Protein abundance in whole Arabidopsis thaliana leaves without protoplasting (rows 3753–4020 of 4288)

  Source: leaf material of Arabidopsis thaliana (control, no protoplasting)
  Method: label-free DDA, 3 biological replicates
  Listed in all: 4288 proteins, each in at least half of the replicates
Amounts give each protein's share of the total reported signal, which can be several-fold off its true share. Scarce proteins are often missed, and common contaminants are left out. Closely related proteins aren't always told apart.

3753. CML10 (Calmodulin-like protein 10); 6.1 ppm
3754. AAK6 (Adenylate kinase isoenzyme 6 homolog); 6.1 ppm
3755. BPC6 (Protein BASIC PENTACYSTEINE6); 6.1 ppm
3756. RRP44A (Exosome complex exonuclease RRP44 homolog A); 6.1 ppm
3757. SCL30A (Serine/arginine-rich SC35-like splicing factor SCL30A); 6.1 ppm
3758. RTNLB14 (Reticulon-like protein B14); 6 ppm
3759. At1g73460 (Protein kinase superfamily protein); 6 ppm
3760. UNE12 (Transcription factor UNE12); 6 ppm
3761. At1g74640 (alpha/beta-Hydrolases superfamily protein); 6 ppm
3762. At1g79640 (Protein kinase superfamily protein); 6 ppm
3763. VPS32.2 (Vacuolar protein sorting-associated protein 32 homolog 2); 6 ppm
3764. At4g37330 (cytochrome P450, family 81, subfamily D, polypeptide 4); 6 ppm
3765. At5g50100 (Uncharacterized protein At5g50100, chloroplastic); 6 ppm
3766. GIP1 (GBF-interacting protein 1); 6 ppm
3767. At1g14210 (Ribonuclease T2 family protein); 6 ppm
3768. CYP86A2 (Cytochrome P450 86A2); 6 ppm
3769. CUL4 (Cullin-4); 5.9 ppm
3770. TIC20-II (Protein TIC 20-II, chloroplastic); 5.9 ppm, seen in 2 of 3
3771. OEP21A (Outer envelope pore protein 21A, chloroplastic); 5.9 ppm
3772. AAC2 (ADP,ATP carrier protein 2, mitochondrial); 5.9 ppm
3773. At2g46000 (FUNCTIONS IN: molecular_function unknown); 5.9 ppm
3774. UPF3 (Regulator of nonsense transcripts UPF3); 5.9 ppm
3775. U2AF65B (Splicing factor U2af large subunit B); 5.9 ppm
3776. STR16 (Thiosulfate sulfurtransferase 16, chloroplastic); 5.9 ppm, seen in 2 of 3
3777. At3g17930 (unknown protein); 5.9 ppm
3778. RALFL22 (Protein RALF-like 22); 5.8 ppm
3779. TON1B (Protein TONNEAU 1b); 5.8 ppm
3780. At4g17085 (Putative membrane lipoprotein); 5.8 ppm
3781. ERF1-1 (Eukaryotic peptide chain release factor subunit 1-1); 5.8 ppm
3782. AFPH2 (AFP homolog 2); 5.8 ppm
3783. PLR3 (Probable pinoresinol-lariciresinol reductase 3); 5.8 ppm
3784. At1g14890 (Plant invertase/pectin methylesterase inhibitor superfamily protein); 5.8 ppm
3785. ABCG39 (ABC transporter G family member 39); 5.8 ppm
3786. PNG1 (Peptide-N(4)-(N-acetyl-beta-glucosaminyl)asparagine amidase); 5.8 ppm
3787. DEK4 (DEK domain-containing chromatin-associated protein 4); 5.8 ppm
3788. ICR2 (Interactor of constitutive active ROPs 2, chloroplastic); 5.7 ppm
3789. At1g12010 (1-aminocyclopropane-1-carboxylate oxidase 3); 5.7 ppm
3790. BGLU25 (Probable inactive beta-glucosidase 25); 5.7 ppm
3791. FKBP20-2 (Peptidyl-prolyl cis-trans isomerase FKBP20-2, chloroplastic); 5.7 ppm
3792. TAF15B (Transcription initiation factor TFIID subunit 15b); 5.7 ppm
3793. NLE1 (Notchless protein homolog); 5.7 ppm
3794. XRN4 (5'-3' exoribonuclease 4); 5.7 ppm
3795. AT5G57960.1 (GTP-binding protein, HflX); 5.7 ppm
3796. At5g23680 (Sterile alpha motif (SAM) domain-containing protein); 5.7 ppm
3797. CTPA2 (Carboxyl-terminal-processing peptidase 2, chloroplastic); 5.7 ppm
3798. At5g48690 (UBA domain-containing protein); 5.7 ppm
3799. At1g17130 (Family of unknown function (DUF572)); 5.6 ppm
3800. FLA4 (Fasciclin-like arabinogalactan protein 4); 5.6 ppm
3801. ARL8A (ADP-ribosylation factor-like protein 8a); 5.6 ppm
3802. SBT1.5 (Subtilisin-like protease SBT1.5); 5.6 ppm
3803. At2g20940 (Protein of unknown function (DUF1279)); 5.6 ppm
3804. APY2 (Apyrase 2); 5.6 ppm
3805. At5g63260 (Zinc finger CCCH domain-containing protein 67); 5.6 ppm
3806. PER66 (Peroxidase 66); 5.6 ppm
3807. At1g77060 (Carboxyvinyl-carboxyphosphonate phosphorylmutase, chloroplastic); 5.6 ppm
3808. IMPA6 (Importin subunit alpha-6); 5.6 ppm
3809. CPP1 (Protein CHAPERONE-LIKE PROTEIN OF POR1, chloroplastic); 5.6 ppm
3810. PURU2 (Formyltetrahydrofolate deformylase 2, mitochondrial); 5.6 ppm
3811. At5g64030 (Probable methyltransferase PMT26); 5.5 ppm
3812. RRP41 (Exosome complex component RRP41 homolog); 5.5 ppm
3813. At1g48210 (Protein kinase superfamily protein); 5.5 ppm
3814. At3g59650 (mitochondrial ribosomal protein L51/S25/CI-B8 family protein); 5.5 ppm
3815. VPS33 (Vacuolar protein-sorting-associated protein 33 homolog); 5.5 ppm
3816. GPX5 (Probable glutathione peroxidase 5); 5.5 ppm
3817. AT3G12915.1 (Ribosomal protein S5/Elongation factor G/III/V family protein); 5.5 ppm
3818. At1g74010 (Calcium-dependent phosphotriesterase superfamily protein); 5.5 ppm
3819. At2g33850 (unknown protein); 5.5 ppm
3820. FPS2 (Farnesyl pyrophosphate synthase 2); 5.4 ppm
3821. At3g52610 (unknown protein); 5.4 ppm
3822. At4g32900 (Peptidyl-tRNA hydrolase II (PTH2) family protein); 5.4 ppm
3823. SRP9 (Signal recognition particle 9 kDa protein); 5.4 ppm
3824. At4g37560 (Acetamidase/Formamidase family protein); 5.4 ppm
3825. CYP71B6 (Cytochrome P450 71B6); 5.4 ppm
3826. MEFG2 (Elongation factor G-2, mitochondrial); 5.4 ppm
3827. At4g20720 (dentin sialophosphoprotein-related); 5.4 ppm
3828. PRP40A (Pre-mRNA-processing protein 40A); 5.4 ppm
3829. At4g11860 (Protein of unknown function (DUF544)); 5.4 ppm
3830. RFNR2 (Ferredoxin--NADP reductase, root isozyme 2, chloroplastic); 5.4 ppm
3831. ALPHA-ADR (AP-2 complex subunit alpha-1); 5.4 ppm
3832. CB5-A (Cytochrome b5 isoform A); 5.3 ppm
3833. REP (Rab escort protein 1); 5.3 ppm
3834. At4g04320 (malonyl-CoA decarboxylase family protein); 5.3 ppm
3835. UKL4 (Uridine kinase-like protein 4); 5.3 ppm
3836. CLPS3 (Protein CLP1 homolog); 5.3 ppm
3837. WDL5 (Protein WVD2-like 5); 5.3 ppm
3838. UGT71C4 (Flavonol 3-O-glucosyltransferase UGT71C4); 5.3 ppm
3839. ECA1 (Calcium-transporting ATPase 1, endoplasmic reticulum-type); 5.3 ppm
3840. At2g43630 (FUNCTIONS IN: molecular_function unknown); 5.3 ppm
3841. HMGB9 (High mobility group B protein 9); 5.2 ppm
3842. At1g66070 (Translation initiation factor eIF3 subunit); 5.2 ppm
3843. SSL4 (Protein STRICTOSIDINE SYNTHASE-LIKE 4); 5.2 ppm
3844. REIL1 (Cytoplasmic 60S subunit biogenesis factor REI1 homolog 1); 5.2 ppm
3845. CYP65 (Peptidyl-prolyl cis-trans isomerase CYP65); 5.2 ppm
3846. RH39 (DEAD-box ATP-dependent RNA helicase 39); 5.2 ppm
3847. At5g14720 (Protein kinase superfamily protein); 5.2 ppm
3848. RPL7A (Large ribosomal subunit protein uL30z); 5.2 ppm
3849. At3g09540 (Pectin lyase-like superfamily protein); 5.2 ppm
3850. RABF2A (Ras-related protein RABF2a); 5.2 ppm
3851. At1g48110 (evolutionarily conserved C-terminal region 7); 5.1 ppm
3852. At4g08320 (Tetratricopeptide repeat (TPR)-like superfamily protein); 5.1 ppm
3853. RABD2A (Ras-related protein RABD2a); 5.1 ppm
3854. PLP3B (Thioredoxin domain-containing protein PLP3B); 5.1 ppm
3855. At4g13550 (triglyceride lipases); 5 ppm, seen in 2 of 3
3856. At4g18465 (Probable pre-mRNA-splicing factor ATP-dependent RNA helicase DEAH9); 5 ppm
3857. VPS41 (Vacuolar protein sorting-associated protein 41 homolog); 5 ppm
3858. SYN4 (Sister chromatid cohesion 1 protein 4); 5 ppm
3859. At3g62240 (RING/U-box superfamily protein); 5 ppm
3860. CLC-C (Chloride channel protein CLC-c); 5 ppm
3861. At5g27430 (Signal peptidase complex subunit 3B); 5 ppm
3862. IBR3 (Probable acyl-CoA dehydrogenase IBR3); 5 ppm
3863. UBP1C (Oligouridylate-binding protein 1C); 5 ppm, seen in 2 of 3
3864. TIC214 (Protein TIC 214); 4.9 ppm
3865. AAE1 (Butanoate--CoA ligase AAE1); 4.9 ppm
3866. GULLO6 (Probable L-gulonolactone oxidase 6); 4.9 ppm
3867. At1g62730 (Terpenoid synthases superfamily protein); 4.9 ppm
3868. GSTF11 (Glutathione S-transferase F11); 4.9 ppm
3869. CPK9 (Calcium-dependent protein kinase 9); 4.9 ppm
3870. PEP (RNA-binding KH domain-containing protein PEPPER); 4.9 ppm
3871. NUP50B (Nuclear pore complex protein NUP50B); 4.9 ppm
3872. At1g43190 (Polypyrimidine tract-binding protein homolog 3); 4.9 ppm
3873. SAT5 (Serine acetyltransferase 5); 4.9 ppm
3874. At1g24610 (Rubisco methyltransferase family protein); 4.9 ppm
3875. MNS2 (Mannosyl-oligosaccharide 1,2-alpha-mannosidase MNS2); 4.9 ppm
3876. FGT1 (Protein FORGETTER 1); 4.9 ppm
3877. ndhA (NAD(P)H-quinone oxidoreductase subunit 1, chloroplastic); 4.9 ppm
3878. At1g50140 (P-loop containing nucleoside triphosphate hydrolases superfamily protein); 4.8 ppm
3879. AT5G06260.1 (TLD-domain containing nucleolar protein); 4.8 ppm
3880. DAPB3 (Dihydrodipicolinate reductase-like protein CRR1, chloroplastic); 4.8 ppm
3881. PU1 (Pullulanase 1, chloroplastic); 4.8 ppm
3882. APL3 (Glucose-1-phosphate adenylyltransferase large subunit 3, chloroplastic); 4.8 ppm
3883. At1g48090 (calcium-dependent lipid-binding family protein); 4.8 ppm
3884. At1g71480 (Nuclear transport factor 2 (NTF2) family protein); 4.8 ppm
3885. At5g07360 (Amidase family protein); 4.8 ppm
3886. IDD5 (Protein indeterminate-domain 5, chloroplastic); 4.8 ppm
3887. At3g28460 (methyltransferases); 4.8 ppm
3888. At5g65950 (FUNCTIONS IN: molecular_function unknown); 4.8 ppm
3889. CXE8 (Probable carboxylesterase 8); 4.8 ppm
3890. At5g52970 (Thylakoid lumenal 15.0 kDa protein 2, chloroplastic); 4.7 ppm
3891. POB1 (BTB/POZ domain-containing protein POB1); 4.7 ppm
3892. LACS7 (Long chain acyl-CoA synthetase 7, peroxisomal); 4.7 ppm
3893. At2g46900 (AT2G46900 protein); 4.7 ppm
3894. OVA1 (Methionine--tRNA ligase, chloroplastic/mitochondrial); 4.7 ppm
3895. RPL12C (Large ribosomal subunit protein uL11x); 4.7 ppm
3896. At2g39670 (Radical SAM superfamily protein); 4.7 ppm
3897. RPA2A (Replication protein A 32 kDa subunit A); 4.7 ppm
3898. ADF2 (Actin-depolymerizing factor 2); 4.7 ppm, seen in 2 of 3
3899. TDX (TPR repeat-containing thioredoxin TDX); 4.7 ppm
3900. CPK1 (Calcium-dependent protein kinase 1); 4.7 ppm
3901. TPR1 (Topless-related protein 1); 4.6 ppm
3902. At1g80500 (SNARE-like superfamily protein); 4.6 ppm
3903. At3g45740 (hydrolase family protein / HAD-superfamily protein); 4.6 ppm
3904. At2g27730 (Uncharacterized protein At2g27730, mitochondrial); 4.6 ppm
3905. UBA2A (UBP1-associated protein 2A); 4.6 ppm
3906. ABCB2 (ABC transporter B family member 2); 4.6 ppm
3907. GGP3 (Gamma-glutamyl peptidase 3); 4.6 ppm
3908. At1g32730 (unknown protein); 4.6 ppm
3909. AT5G45520.1 (Leucine-rich repeat (LRR) family protein); 4.6 ppm
3910. GRIP (Protein GRIP); 4.6 ppm
3911. CYC1-1 (Cytochrome c1 1, heme protein, mitochondrial); 4.6 ppm
3912. BGAL7 (Beta-galactosidase 7); 4.6 ppm
3913. AT5G50310.1 (Galactose oxidase/kelch repeat superfamily protein); 4.6 ppm
3914. PP2A4 (Serine/threonine-protein phosphatase PP2A-4 catalytic subunit); 4.6 ppm
3915. At1g21660 (Chaperone DnaJ-domain superfamily protein); 4.5 ppm
3916. PVA22 (Vesicle-associated protein 2-2); 4.5 ppm, seen in 2 of 3
3917. At5g38990 (Probable receptor-like protein kinase At5g38990); 4.5 ppm
3918. GLN1-4 (Glutamine synthetase cytosolic isozyme 1-4); 4.5 ppm, seen in 2 of 3
3919. GAE5 (UDP-glucuronate 4-epimerase 5); 4.5 ppm
3920. At5g56140 (KH domain-containing protein At5g56140); 4.5 ppm
3921. CuAOgamma1 (Amine oxidase [copper-containing] gamma 1); 4.4 ppm
3922. At4g31490 (Coatomer subunit beta-2); 4.4 ppm
3923. AAE5 (Probable acyl-activating enzyme 5, peroxisomal); 4.4 ppm
3924. STN8 (Serine/threonine-protein kinase STN8, chloroplastic); 4.4 ppm
3925. CTN (Splicing factor Cactin); 4.4 ppm
3926. At4g21110 (G10 family protein); 4.4 ppm
3927. AIG2LC (AIG2-like protein C); 4.4 ppm
3928. At5g23575 (Transmembrane CLPTM1 family protein); 4.4 ppm
3929. RMD5 (Protein RMD5 homolog); 4.4 ppm, seen in 2 of 3
3930. IAN13 (Immune-associated nucleotide-binding protein 13); 4.4 ppm
3931. CHMP1A (ESCRT-related protein CHMP1A); 4.3 ppm
3932. At1g05270 (TraB family protein); 4.3 ppm
3933. VPS26B (Vacuolar protein sorting-associated protein 26B); 4.3 ppm
3934. At2g37470 (Histone H2B.4); 4.3 ppm
3935. At4g14930 (Survival protein SurE-like phosphatase/nucleotidase); 4.3 ppm
3936. At5g50840 (Alpha-taxilin-like protein); 4.3 ppm, seen in 2 of 3
3937. GAD1 (Glutamate decarboxylase 1); 4.3 ppm
3938. HMT-2 (Homocysteine S-methyltransferase 2); 4.3 ppm
3939. PER21 (Peroxidase 21); 4.3 ppm
3940. At5g20140 (SOUL heme-binding family protein); 4.3 ppm
3941. TBL16 (Protein trichome birefringence-like 16); 4.3 ppm
3942. At1g77122 (At1g77122); 4.3 ppm
3943. SPS4 (Sucrose-phosphate synthase 4); 4.2 ppm, seen in 2 of 3
3944. ARID4 (AT-rich interactive domain-containing protein 4); 4.2 ppm
3945. At1g12200 (Flavin-containing monooxygenase FMO GS-OX-like 2); 4.2 ppm
3946. SWEETIE (Protein SWEETIE); 4.2 ppm
3947. ABCI17 (ABC transporter I family member 17); 4.2 ppm
3948. CRK5 (CDPK-related kinase 5); 4.2 ppm
3949. CCR4-2 (Carbon catabolite repressor protein 4 homolog 2); 4.2 ppm
3950. At3g07140 (GPI transamidase component Gpi16 subunit family protein); 4.2 ppm
3951. At1g33780 (Protein of unknown function (DUF179)); 4.2 ppm
3952. At4g36440 (unknown protein); 4.2 ppm
3953. At1g60690 (Probable aldo-keto reductase 3); 4.2 ppm
3954. CRSP (CO(2)-response secreted protease); 4.2 ppm
3955. BSK1 (Serine/threonine-protein kinase BSK1); 4.2 ppm, seen in 2 of 3
3956. COQ3 (Ubiquinone biosynthesis O-methyltransferase, mitochondrial); 4.2 ppm
3957. RPT5B (26S proteasome regulatory subunit 6A homolog B); 4.2 ppm
3958. KCS9 (3-ketoacyl-CoA synthase 9); 4.1 ppm
3959. At3g25840 (Protein kinase superfamily protein); 4.1 ppm
3960. CFM2 (CRM-domain containing factor CFM2, chloroplastic); 4.1 ppm, seen in 2 of 3
3961. RPK2 (LRR receptor-like serine/threonine-protein kinase RPK2); 4.1 ppm
3962. At3g13990 (Kinase-related protein of unknown function (DUF1296)); 4.1 ppm
3963. CS26 (S-sulfo-L-cysteine synthase (O-acetyl-L-serine-dependent), chloroplastic); 4.1 ppm
3964. At1g73650 (Protein of unknown function (DUF1295)); 4.1 ppm
3965. SWAP1 (SUPPRESSOR-OF-WHITE-APRICOT/SURP RNA-binding domain containing protein 1); 4.1 ppm
3966. At1g66530 (Arginine--tRNA ligase, cytoplasmic); 4.1 ppm
3967. PCRK2 (Serine/threonine-protein kinase PCRK2); 4.1 ppm
3968. At1g78140 (Uncharacterized methyltransferase At1g78140, chloroplastic); 4.1 ppm
3969. At5g14430 (Probable methyltransferase PMT9); 4.1 ppm
3970. At5g19100 (Eukaryotic aspartyl protease family protein); 4.1 ppm
3971. TIC (Protein TIME FOR COFFEE); 4.1 ppm
3972. At1g65150 (TRAF-like family protein); 4.1 ppm
3973. At2g47060 (Probable receptor-like protein kinase At2g47060); 4 ppm
3974. SQD2 (Sulfoquinovosyl transferase SQD2); 4 ppm
3975. AT3G48050.1 (BAH domain); 4 ppm
3976. WEB1 (Protein WEAK CHLOROPLAST MOVEMENT UNDER BLUE LIGHT 1); 4 ppm
3977. NPSN13 (Novel plant SNARE 13); 4 ppm
3978. PAH1 (Phosphatidate phosphatase PAH1); 4 ppm
3979. AAP1 (Amino acid permease 1); 4 ppm
3980. APL (Myb family transcription factor APL); 4 ppm
3981. DDL (FHA domain-containing protein DDL); 4 ppm
3982. PRMT14 (Probable histone-arginine methyltransferase 1.4); 4 ppm
3983. IWS1 (Protein IWS1 homolog 1); 4 ppm
3984. At4g00560 (NAD(P)-binding Rossmann-fold superfamily protein); 4 ppm
3985. At4g24340 (Phosphorylase superfamily protein); 4 ppm
3986. GSTU7 (Glutathione S-transferase U7); 4 ppm
3987. ACA10 (Calcium-transporting ATPase 10, plasma membrane-type); 3.9 ppm, seen in 2 of 3
3988. CUV (Pre-mRNA-splicing factor ATP-dependent RNA helicase DEAH7); 3.9 ppm
3989. RPS9C (Small ribosomal subunit protein uS4y); 3.9 ppm
3990. XYN3 (Endo-1,4-beta-xylanase 3); 3.9 ppm
3991. At3g53970 (Probable proteasome inhibitor); 3.9 ppm, seen in 2 of 3
3992. At2g36290 (alpha/beta-Hydrolases superfamily protein); 3.9 ppm
3993. At2g02400 (NAD(P)-binding Rossmann-fold superfamily protein); 3.9 ppm
3994. SQE3 (Squalene epoxidase 3); 3.9 ppm
3995. XK1 (D-ribulose kinase); 3.9 ppm
3996. CRK31 (Putative cysteine-rich receptor-like protein kinase 31); 3.9 ppm
3997. ABCB19 (ABC transporter B family member 19); 3.8 ppm
3998. TPS6 (Alpha,alpha-trehalose-phosphate synthase [UDP-forming] 6); 3.8 ppm
3999. CRTISO (Prolycopene isomerase, chloroplastic); 3.8 ppm
4000. PLP2 (Patatin-like protein 2); 3.8 ppm
4001. RLK902 (Probable inactive receptor kinase RLK902); 3.8 ppm
4002. At1g36280 (L-Aspartase-like family protein); 3.8 ppm
4003. DHAPRD (Glycerol-3-phosphate dehydrogenase [NAD(+)] 1, chloroplastic); 3.8 ppm, seen in 2 of 3
4004. At5g59480 (Haloacid dehalogenase-like hydrolase (HAD) superfamily protein); 3.8 ppm
4005. At4g21770 (RNA pseudouridine synthase 6, chloroplastic); 3.8 ppm
4006. At5g44730 (Haloacid dehalogenase-like hydrolase (HAD) superfamily protein); 3.8 ppm
4007. CYP51G1 (Sterol 14-demethylase); 3.8 ppm
4008. ABCC14 (ABC transporter C family member 14); 3.8 ppm
4009. UGT90A1 (UDP-glycosyltransferase 90A1); 3.8 ppm
4010. TAP46 (PP2A regulatory subunit TAP46); 3.8 ppm
4011. At5g22620 (Probable 2-carboxy-D-arabinitol-1-phosphatase); 3.8 ppm
4012. At3g01560 (Protein of unknown function (DUF1421)); 3.8 ppm
4013. At3g33530 (Transducin family protein / WD-40 repeat family protein); 3.7 ppm, seen in 2 of 3
4014. At3g18580 (Nucleic acid-binding, OB-fold-like protein); 3.7 ppm
4015. PTC52 (Protochlorophyllide-dependent translocon component 52, chloroplastic); 3.7 ppm
4016. CYSD2 (Bifunctional L-3-cyanoalanine synthase/cysteine synthase D2); 3.7 ppm
4017. At5g11580 (Regulator of chromosome condensation (RCC1) family protein); 3.7 ppm
4018. At1g27100 (Actin cross-linking protein); 3.7 ppm
4019. MAEA (Protein MAEA homolog); 3.7 ppm
4020. At2g34300 (Probable methyltransferase PMT25); 3.7 ppm